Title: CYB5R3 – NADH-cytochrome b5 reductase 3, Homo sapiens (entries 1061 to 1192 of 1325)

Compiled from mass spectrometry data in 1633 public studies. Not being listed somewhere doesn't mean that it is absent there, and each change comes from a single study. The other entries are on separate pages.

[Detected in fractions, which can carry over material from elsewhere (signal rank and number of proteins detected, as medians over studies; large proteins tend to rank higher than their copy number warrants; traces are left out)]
- MDA-MB-231 cells, mitochondria; no. 610 of 2100 (1 study)
- KG-1a cells, SMA-resistant membranes; no. 700 of 2700 (1 study)
- ASC52telo cells, extracellular vesicles; no. 840 of 3700 (1 study)
- U2OS cells, nucleus; no. 770 of 3100 (1 study)
- brain microvascular endothelial cells, extracellular vesicles; no. 750 of 2900 (1 study)
- iPSC-derived astrocytes, extracellular vesicles; no. 860 of 3600 (1 study)
- K562 cells, lysosomes; no. 930 of 3700 (1 study)
- Jurkat cells, extracellular vesicles; no. 1100 of 4600 (1 study)
- iPSC-derived motor neurons, synaptosomes; no. 910 of 3300 (1 study)
- hippocampus, RIPA buffer extract; no. 1100 of 4200 (1 study)
- LNCaP cells, extracellular vesicles; no. 1100 of 3800 (1 study)
- hippocampus, lysis buffer extract; no. 1200 of 4300 (1 study)
- K562 cells, NP-40-soluble fraction; no. 1400 of 5400 (1 study)
- RPE1 cells, chromatin; no. 1300 of 4600 (1 study)

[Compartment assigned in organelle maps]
- endoplasmic reticulum; MRC-5 cells, fibroblasts, liver, HEK293 cells, SGBS adipocytes, THP-1 cells, CFBE41o- cells, A549 cells

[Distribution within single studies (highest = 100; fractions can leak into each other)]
- HCC1569 cells 100, BT-549 cells 49, HCC70 cells 38, HCC1187 cells 35, down to MCF7 cells 24
- SUM185PE cells 100, HCC1937 cells 79, BT-549 cells 71, MDA-MB-231 cells 66, down to MDA-MB-468 cells 48
- cortical neurons 100, neural progenitor cells 37, induced pluripotent stem cells 32
- hepatocytes 100, hepatic stellate cells 76, liver sinusoidal endothelial cells 31, Kupffer cells 22
- foreskin fibroblasts 100, embryoid bodies 20, induced pluripotent stem cells 18
- RKO cells 100, induced pluripotent stem cells 38, HT-29 cells 33
- foreskin fibroblasts 100, embryoid bodies 42, embryonic stem cells 33
- foreskin fibroblasts 100, embryoid bodies 45, embryonic stem cells 38
- Caki-2 cells 100, A-498 cells 95, Caki-1 cells 50, ACHN cells 39, down to ECRF24 cells 38
- subcutis 100, epidermis 27, dermis 22, stratum corneum 13
- SET-2 cells 100, ME-1 cells 70, HL-60 cells 68, THP-1 cells 65, down to MM6 cells 16
- SK-MEL-1 cells 100, SK-MEL-3 cells 80, RPMI-7951 cells 72, SH-4 cells 67, down to A375 cells 29
- COG-LL-394h cells 100, ALL-PO cells 99, COG-LL-355h cells 96, MOLT-13 cells 94, down to MHH-CALL-2 cells 46
- SU.86.86 cells 100, TT cells 84, COR-L24 cells 73, KYSE-270 cells 36
- foreskin fibroblasts 100, 2102Ep cells 17, embryonic stem cells 16
- HFE cells 100, NUGC cells 46, MKN cells 42
- iPSC-derived endothelial cells 100, HUVEC 64, induced pluripotent stem cells 20
- adipocytes 100, white adipose tissue 67, stromal vascular fraction 46
- U2OS cells 100, RPE1 cells 94, HCT116 cells 55, HEK293T cells 52
- HepG2 cells 100, Hep3B cells 84, SNU-387 cells 81, HuH-6 cells 53, down to HuH-1 cells 35
- SK-MEL-2 cells 100, NCI-H1975 cells 70, LPS141 cells 59, A431 cells 54, down to K562 cells 28
- SW1990 cells 100, AsPC-1 cells 57, HPAC cells 44, Panc 10.05 cells 40, down to PANC-1 cells 19
- HepG2 cells 100, GAMG cells 51, Jurkat cells 31, RKO cells 26, down to K562 cells 11
- HepG2 cells 100, Hep3B cells 84, SNU-387 cells 81, Huh-6 cells 53, down to PH5CH-LTm cells 30
- NCI-H1437 cells culture medium 100, NCI-H1975 cells culture medium 87, NCI-H23 cells culture medium 40
- KURAMOCHI cells 100, SK-OV-3 cells 71, OVSAHO cells 50, JHOC-5 cells 50, down to A2780 cells 17
- bone marrow reticulocytes 100, red blood cells 34, reticulocytes 29
- gastric tumor stroma 100, gastric tumor tissue immune cells 39, gastric tumor tissue 30
- fractions of HEK293T cells: REEP5-positive ER membrane vesicles 100, microsomes 10, whole 4
- fractions of HEK293T cells: SEC61b-positive ER membrane vesicles 100, microsomes 23, whole 9
- fractions of MDA-MB-231 cells: blebbisomes 100, motile vesicles 81, large extracellular vesicles 51, small extracellular vesicles 11

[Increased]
- 6 Gy irradiation (48 h) vs untreated, in PBRM1 knockout cells [human 1BR3-hTERT immortalized fibroblasts]: 1.5-fold (n=2)
- PeS-9 (4 µM, 48 h) vs DMSO vehicle [human 22Rv1 prostate cancer cells]: 1.6-fold (n=3)
- actinomycin D + nutlin-3a vs untreated [human A549 lung carcinoma cells (lysate)]: 2.4-fold (n=3)
- MDM2 knockout vs non-targeting control, both infected with SARS-CoV-2 [human A549 lung adenocarcinoma cells expressing ACE2 and H2B-mRFP, infected with SARS-CoV-2]: 1.5-fold (n=4)
- term vs second trimester gestation [extracellular vesicles isolated from human amniotic fluid]: 1.8-fold (n=6)
- osteogenic induction for 14 days vs growth medium (day 0), mock control cells [human ASC/TERT1 adipose-derived mesenchymal stem cells carrying an empty vector]: 5.7-fold (n=3)
- bone marrow (immature) reticulocytes vs circulating reticulocytes [human bone marrow reticulocytes vs human circulating reticulocytes isolated from peripheral blood]: 3.3-fold (n=4)
- day 25 vs day 0 of differentiation [human cerebral organoids derived from stem cells]: 1.3-fold (n=4)
- 24 h after BCR stimulation vs before stimulation [primary chronic lymphocytic leukemia B cells from peripheral blood of patients, cultured ex vivo]: 1.9-fold (n=6)
- neurons vs neural progenitor cells [cortical neurons differentiated from human induced pluripotent stem cells vs neural progenitor cells differentiated from human induced pluripotent stem cells]: 2.5-fold (n=6)
- cortical organoids (IDMA medium) vs undifferentiated iPSCs [10-week cortical organoids differentiated from human induced pluripotent stem cells vs human induced pluripotent stem cells (UCLiOO017-A-1 line)]: 2.5-fold (n=3)
- cortical organoids (BrainPhys medium) vs undifferentiated iPSCs [10-week cortical organoids differentiated from human induced pluripotent stem cells vs human induced pluripotent stem cells (UCLiOO017-A-1 line)]: 4-fold (n=3)
- STM METTL3 inhibitor vs DMSO [cultured human cells]: 1.3-fold (n=4)
- conversion into adipocyte-like cells vs non-converted fibroblasts [normal human dermal fibroblasts cultured in vitro]: 1.6-fold (n=6)
- 120 days of differentiation vs undifferentiated stem cells [human neocortex-derived neuroepithelial stem cell cultures]: 2-fold (n=2)
- Barrett's esophagus vs normal esophagus [esophageal biopsies from humans]: 2.2-fold (n=5)
- eosinophilic esophagitis vs healthy control [esophageal epithelial biopsies from adults]: 2.7-fold (n=10)
- doxycycline-induced EWSR1-FLI1 knockdown vs untreated [human EW-1 Ewing sarcoma cells with doxycycline-inducible EWSR1-FLI1 shRNA]: 1.5-fold (n=3)
- YRDC knockdown vs control knockdown, both in high threonine medium [human GSC456 glioblastoma stem cells]: 1.4-fold (n=4)
- IFNα2a vs untreated, in USP18 knockout [human HAP1 cells]: 1.9-fold (n=3)
- gefitinib-resistant HCC827/GR vs parental HCC827 [human HCC827 lung adenocarcinoma cells]: 3-fold (n=3)
- MG132 vs DMSO in complete medium [human HEK293T cells]: 2.1-fold (n=4)
- MG132 vs DMSO in cysteine-free medium [human HEK293T cells]: 2.2-fold (n=4)
- day 12 of hepatogenic differentiation vs day 0 undifferentiated [human induced pluripotent stem cells undergoing hepatogenic differentiation]: 2.7-fold (n=4)
- day 12 of HC3X differentiation vs day 0 undifferentiated [human induced pluripotent stem cells undergoing hepatogenic differentiation]: 4.4-fold (n=4)
- day 20 of HC3X differentiation vs day 0 undifferentiated [human induced pluripotent stem cells undergoing hepatogenic differentiation]: 7.2-fold (n=4)
- PHD2 and GSTP1 double knockout vs control [human HT29 colorectal cancer cells]: 2-fold (n=3)
- ionizing radiation-induced senescence vs proliferating cells [human hTERT RPE-1 retinal pigment epithelial cells]: 1.7-fold (n=4)
- day 7 vs day 0 of differentiation [human imBMEP-A immortalized bone marrow erythroid progenitor cells]: 1.7-fold (n=8)
- PHLDA1 silencing vs control shRNA [human IMR-32 neuroblastoma cells stably transduced with shRNA lentivirus]: 1.6-fold (n=5)
- replicative senescent vs proliferative, both ATP-supplemented [NP-40-soluble fraction of human IMR90 lung fibroblasts]: 1.6-fold (n=4)
- Inflachromene (5 days) vs untreated [proliferative early-passage human IMR90 lung fibroblasts]: 1.6-fold (n=3)
- induced hepatocytes vs iPSCs, both control [induced hepatocytes differentiated from human iPSCs in culture vs human induced pluripotent stem cells]: 4.3-fold (n=5)
- Ngn2-induced neurons (18 days) vs hiPSCs [human hiPSC-derived Ngn2-induced neurons vs human hiPSCs]: 2.8-fold (n=2)
- day 2 vs day 0 of neuronal differentiation [H9 human embryonic stem cells differentiating into induced neurons by NGN2 induction]: 1.4-fold (n=2)
- day 4 vs day 0 of neuronal differentiation [H9 human embryonic stem cells differentiating into induced neurons by NGN2 induction]: 1.5-fold (n=2)
- day 6 vs day 0 of neuronal differentiation [H9 human embryonic stem cells differentiating into induced neurons by NGN2 induction]: 1.6-fold (n=2)
- day 8 vs day 0 of neuronal differentiation [H9 human embryonic stem cells differentiating into induced neurons by NGN2 induction]: 2-fold (n=2); this study has 3 more such comparisons
- 9 days of differentiation vs undifferentiated iPSCs [human iPSC-derived NGN2-induced glial-free excitatory neurons (igNeurons) differentiated from iPSCs]: 2-fold (n=3)
- day 40 neurons vs undifferentiated iPSCs [human iPSC-derived NGN2-induced glial-free excitatory neurons (igNeurons) differentiated from iPSCs]: 2.8-fold (n=3)
- ATG12 knockout vs wild type [human H9 embryonic stem cell-derived induced neurons at day 20 of differentiation]: 1.4-fold (n=4)
- day 7 of neuronal induction vs undifferentiated iPSCs [human iPSC-derived cells carrying doxycycline-inducible NGN2, cultured feeder-free]: 1.9-fold (n=3)
- day 14 of neuronal induction vs undifferentiated iPSCs [human iPSC-derived cells carrying doxycycline-inducible NGN2, cultured feeder-free]: 2.3-fold (n=3)
- day 60 vs day 5 of maturation, wild type [human iPSC-derived cardiomyocytes]: 10-fold (n=3)
- day 60 vs day 5 of maturation, cTnC D65A mutant [human iPSC-derived cardiomyocytes]: 5.8-fold (n=3)
- iPSC-derived endothelial cells (day 21) vs undifferentiated iPSCs [human iPSC-derived endothelial cells vs human induced pluripotent stem cells]: 5.1-fold (n=3)
- day 17 of differentiation vs day 0 [human induced pluripotent stem cells differentiated into keratinocytes in culture]: 2.4-fold (n=5)
- day 7 of neuronal differentiation vs undifferentiated iPSCs [human KOLF2.1J iPSCs differentiated into neurons in culture]: 3.5-fold (n=5)
- day 10 of neuronal differentiation vs undifferentiated iPSCs [human KOLF2.1J iPSCs differentiated into neurons in culture]: 2.9-fold (n=5)
- day 14 of neuronal differentiation vs undifferentiated iPSCs [human KOLF2.1J iPSCs differentiated into neurons in culture]: 2.8-fold (n=5)
- day 21 of neuronal differentiation vs undifferentiated iPSCs [human KOLF2.1J iPSCs differentiated into neurons in culture]: 2.4-fold (n=5)
- day 28 of neuronal differentiation vs undifferentiated iPSCs [human KOLF2.1J iPSCs differentiated into neurons in culture]: 2.5-fold (n=5)
- day 5 vs day 0 of doxycycline-induced NGN3 differentiation [human NGN3-inducible iPSC-derived neurons (NGN3m line) differentiated in culture]: 2.8-fold (n=3)
- day 5 vs day 3 of doxycycline-induced NGN3 differentiation [human NGN3-inducible iPSC-derived neurons (NGN3m line) differentiated in culture]: 2-fold (n=3)
- day 4 of differentiation vs day 0 iPSCs [human Ff-I01 iPSCs differentiated into hepatocyte-like cells in 2D culture]: 1.7-fold (n=2)
- day 7 of differentiation vs day 0 iPSCs [human Ff-I01 iPSCs differentiated into hepatocyte-like cells in 2D culture]: 1.9-fold (n=3)
- day 9 of differentiation vs day 0 iPSCs [human Ff-I01 iPSCs differentiated into hepatocyte-like cells in 2D culture]: 1.8-fold (n=3)
- day 11 of differentiation vs day 0 iPSCs [human Ff-I01 iPSCs differentiated into hepatocyte-like cells in 2D culture]: 2.4-fold (n=3); this study has 3 more such comparisons
- apalutamide-resistant vs parental [human LNCaP prostate cancer cells grown in 2D culture]: 2.6-fold (n=3)
- 10 nM R1881 vs ethanol vehicle [human LNCaP cells grown in charcoal-stripped serum medium]: 1.6-fold (n=3)
- day 15 of differentiation vs day 0, wild type [human LUHMES cells differentiated towards neurons in culture]: 4.9-fold (n=3)
- fibrotic uninvolved airways vs non-fibrotic control airways [airway cells laser-microdissected from human lung tissue sections]: 1.6-fold (n=6)
- fibrotic honeycomb airways vs non-fibrotic control airways [airway cells laser-microdissected from human lung tissue sections]: 1.7-fold (n=6)
- TGF-β1 (10 days) vs untreated [human MCF10A cells]: 1.7-fold (n=2)
- long-term estrogen deprivation vs parental regular medium [human MCF7 breast cancer cells]: 1.6-fold (n=3)
- cisplatin-resistant vs cisplatin-sensitive [human MDA-MB-231 triple-negative breast cancer cells]: 1.8-fold (n=3)
- cisplatin-resistant vs cisplatin-sensitive [human MDA-MB-231 triple-negative breast cancer cells]: 1.7-fold (n=3)
- palbociclib (7 days) vs DMSO, in serum-containing medium [human MDA-MB-231 breast cancer cells]: 2.1-fold (n=2)
- palbociclib (7 days) vs DMSO, serum-free medium for the last 24 h [human MDA-MB-231 breast cancer cells]: 2-fold (n=3)
- PMA vs untreated [human MO3.13 oligodendroglial cell line]: 1.6-fold (n=3)
- day 21 neural stem cells vs day 0 iPSCs [3D neural stem cell spheroids derived from human SBAD2 iPSCs by neural induction vs human SBAD2 induced pluripotent stem cells]: 1.8-fold (n=5)
- pancreatic ductal adenocarcinoma vs normal [formalin-fixed paraffin-embedded pancreas tissue from people]: 1.7-fold (n=9)
- 500 nM brequinar (7 days) vs DMSO [human PaTu-8902 pancreatic cancer cells]: 1.5-fold (n=3)
- 5 uM brequinar (7 days) vs DMSO [human PaTu-8902 pancreatic cancer cells]: 1.6-fold (n=3)
- 5 uM brequinar (24 h) vs DMSO [human PaTu-8988T pancreatic cancer cells]: 1.5-fold (n=3)
- PC3 prostate cancer cells vs benign RWPE-1 cells, both in MEM [human PC3 prostate cancer cells vs human RWPE-1 benign prostate epithelial cells]: 2.4-fold (n=3)
- blood frozen at -80 °C for 21 days vs fresh, extruded vesicles [erythrocyte membrane vesicles extruded from ghosts of human donor erythrocytes]: 1.8-fold (n=3)
- day 8 vs day 0 of neuronal induction, 2D culture [human ReNcell neural stem cells differentiated into neurons]: 2.1-fold (n=2)
- day 18 vs day 0 of neuronal induction, 2D culture [human ReNcell neural stem cells differentiated into neurons]: 2.5-fold (n=2)
- day 8 vs day 0 of neuronal induction, 3D culture [human ReNcell neural stem cells differentiated into neurons]: 1.8-fold (n=2)
- day 18 vs day 0 of neuronal induction, 3D culture [human ReNcell neural stem cells differentiated into neurons]: 2.1-fold (n=2)
- palbociclib 6 days vs 2 days [human RPE1 cells arrested in G1 with palbociclib]: 1.5-fold (n=3)
- differentiated vs undifferentiated, wild type [human SH-SY5Y neuroblastoma cells]: 1.6-fold (n=3)
- retinoic acid in 10% FBS for 6 days vs undifferentiated [human SH-SY5Y neuroblastoma cells]: 3.1-fold (n=3)
- retinoic acid then retinoic acid plus TPA in 10% FBS for 6 days vs undifferentiated [human SH-SY5Y neuroblastoma cells]: 2.4-fold (n=3)
- retinoic acid in 3% FBS for 6 days vs undifferentiated [human SH-SY5Y neuroblastoma cells]: 2.2-fold (n=3)